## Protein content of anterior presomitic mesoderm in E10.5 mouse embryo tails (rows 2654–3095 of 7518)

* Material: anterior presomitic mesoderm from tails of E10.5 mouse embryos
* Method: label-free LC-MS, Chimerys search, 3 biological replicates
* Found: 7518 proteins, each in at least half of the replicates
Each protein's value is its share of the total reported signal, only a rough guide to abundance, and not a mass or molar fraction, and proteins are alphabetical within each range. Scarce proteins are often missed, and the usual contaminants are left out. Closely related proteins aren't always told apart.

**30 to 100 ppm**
* Aaas
* Acat1
* Adam10
* Adi1
* Afg2a
* Aif1l
* Akap13
* Akr1b10
* Akr1e2
* Aldh6a1
* Alkbh5
* Apip
* Appl1
* Arf6
* Armc8
* Atg5
* Atg7
* Atr
* Aurkb
* Bckdhb
* Bicd2
* Bpnt2
* C6EQJ5 ASL1/3110003A17Rik fusion protein
* Carnmt1
* Ccnk
* Cep55
* Chmp5
* Chp1
* Ciao1
* Cisd2
* Cnpy4
* Coro7
* Cox7c
* Crot
* Crtap
* Cryzl1
* Dcp1a
* Dcun1d5
* Dhcr24
* Dip2b
* Dnaja3
* Dpysl4
* Dynlrb1
* Efhd2
* Eif1a
* Elmo1
* Ep400
* Etfdh
* Exoc4
* Exosc4
* Fbln2
* Fhod1
* Fntb
* Focad
* Foxc1
* Frg1
* Gale
* Galnt2
* Glrx5
* Gmds
* Gpkow
* Greb1l
* H2bc26
* Hibch
* Homer3
* Imp4
* Ints2
* Ints6
* Iqcb1
* Iqgap2
* Itch
* Itgb5
* Kctd15
* Kdm5c
* Klc4
* Lamp1
* Larp4b
* Lrrfip1
* LRWD1
* Ltv1
* Magt1
* Mark2
* Med17
* Mfn1
* Morf4l2
* Mpi
* Mrpl21
* Mrpl28
* Mrpl38
* Mrps31
* Msra
* Mthfd2
* Mtx1
* Ncstn
* Ndufa7
* Ndufb3
* Ndufb4
* Nipsnap3b
* Nop9
* Nsmce2
* Pak4
* Pard3
* Pccb
* Pdhx
* Pdlim1
* Pex14
* Pfdn4
* Phf2
* Plekha5
* Plod2
* Pmm2
* Pmvk
* Polr3d
* Ppa2
* Ppif
* Ppm1a
* Ppm1f
* Prkaa1
* Prune1
* Ptp4a2
* Rab3gap2
* Rabggta
* Racgap1
* Rasa1
* Rbfox2
* Rftn1
* Riok2
* Rnaseh2b
* S100a6
* Scamp3
* Scyl2
* Skic2
* Smad5
* Smap1
* Smarcd2
* Snap47
* Specc1l
* Srgap2
* Sulf2
* Tbl2
* Tmx1
* Tmx2
* Tnpo2
* Trmt5
* Tsen34
* Ubl7
* Vwa5a
* Wdr26
* Wdr37
* Wdr4
* Wdr70
* Xpo6
* Zmpste24
* Znf512
* Znf771

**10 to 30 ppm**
* Aak1
* Aars2
* Abcb7
* Abraxas2
* Acadm
* Acadsb
* Acot9
* Acsl4
* Acta2
* Actbl2
* Actr1b
* Acyp1
* Adprs
* Agk
* Akap12
* Akap9
* Akt2
* Aldh4a1
* Aldh5a1
* Ankrd28
* Anxa4
* Apoe
* Arap1
* Arfgap1
* Arfgef2
* Arhgap10
* Arhgap17
* Arpp19
* Atad2b
* Atf7ip
* Atp2c1
* Atp6v0d1
* Aurka
* Babam2
* Bag2
* Bclaf3
* Bdh1
* Bpgm
* Bptf
* Brd7
* Btf3l4
* Capg
* Ccdc9
* Cdh1
* Cdk13
* Cep76
* Cggbp1
* Chlsn
* Chtf18
* Chuk
* Clpb
* Clptm1
* Cmas
* Cnpy3
* Cog4
* Cog5
* Cog7
* Commd3
* Cops7b
* Cryz
* Ctsa
* Ctsz
* Dctn3
* Ddx52
* Dhx16
* Dlgap4
* Dnaaf10
* Dnajc17
* Dnmbp
* Dus3l
* Ecd
* Eci2
* Emb
* Enoph1
* Fam114a2
* Fbxo21
* Fgb
* Fignl1
* Fkbp2
* Foxk2
* Fuca1
* Fyttd1
* Gins3
* Gins4
* Glul
* Gnaq
* Gne
* Gng2
* Gns
* Golim4
* Gpatch8
* Gsk3a
* Gspt2
* Hace1
* Hars2
* Haus3
* Haus5
* Hccs
* Hmg20a
* Hmgcl
* Hmgcr
* Hpcal1
* Hspb1
* Hspbap1
* Ints14
* Ints8
* Iqgap3
* Kifbp
* Klhl22
* Kpna6
* Kti12
* Lgals1
* Llph
* Lrch3
* Lsm12
* Lsm14b
* Map2k7
* Map4k5
* mCG_120563
* Mdp1
* Med14
* Med16
* Med24
* Melk
* Mettl1
* Mettl13
* Mettl2
* Mia2
* Mib2
* Minpp1
* Mix23
* Mllt3
* Mmut
* Morc3
* Mpdz
* Mrc2
* Mrpl1
* Mrpl16
* Mrpl19
* Mrpl2
* Mrpl4
* Mrpl46
* Mrps23
* Mrps35
* Mtx2
* N4bp2
* Nacc1
* Nanp
* Napg
* Naxd
* Nbas
* Nbn
* Ncapd3
* Ncapg2
* Ncdn
* Nck1
* Ndc1
* Nde1
* Ndufa5
* Ndufb5
* Ndufb6
* Ndufv2
* Nek7
* Nfkb1
* Nfyc
* Nhlrc2
* Nipsnap2
* Nmt2
* Nrp2
* Nsmce3
* Ntmt1
* Nynrin
* Oard1
* Orc2
* Paip2
* Pals1
* Parp2
* Pbx1
* Pbx2
* Pcyt1a
* Pdcd2
* Pde12
* Pde5a
* Phactr4
* Phf23
* Phldb1
* Pigs
* Pip4k2b
* Plp2
* Pml
* Pno1
* Polr2g
* Polr3b
* Polr3e
* Pou2f1
* Ppcs
* Pphln1
* Ppil4
* Ppip5k2
* Ppp1r14b
* Ppp1r18
* Ppp1r2
* Ppp2ca
* Prc1
* Prdx5
* Prkcd
* Prkdc
* Prkrip1
* Prrc1
* Ptpn12
* Pxn
* QNG1
* Qser1
* Qtrt1
* Rabep1
* Ranbp9
* Rbm15b
* Reep5
* Rer1
* Rfx3
* Rhot1
* Rilpl1
* Riok1
* Ripk3
* Rpe
* Rragc
* Rrp8
* Sall3
* Sars2
* Sccpdh
* Scrn2
* Scyl1
* Sdhc
* Sdhd
* Slc25a10
* Smarca1
* Smg1
* Snrnp27
* Spc25
* Spcs1
* Srsf4
* Ssr4
* Sun2
* Suv39h1
* Svil
* Swi5
* Taf2
* Tbc1d5
* Tbc1d8b
* Tcf12
* Tfcp2
* Tgs1
* Thoc7
* Timm8b
* Tmx3
* Toe1
* Tor1aip1
* Trmt1
* Tsr2
* Ttf2
* Tti1
* Ttk
* Tut1
* Uba5
* Ube2e2
* Ubr1
* Usp11
* Usp34
* Usp42
* Vps13c
* Vps28
* Vps45
* Washc5
* Wasl
* Wdr11
* Wdr46
* Xrn1
* Zc3h13
* Zfp428
* Zfp622
* Znf330
* Znf516
* Znf598
* Znf629
* Znhit6
* Zyg11b
* Zzef1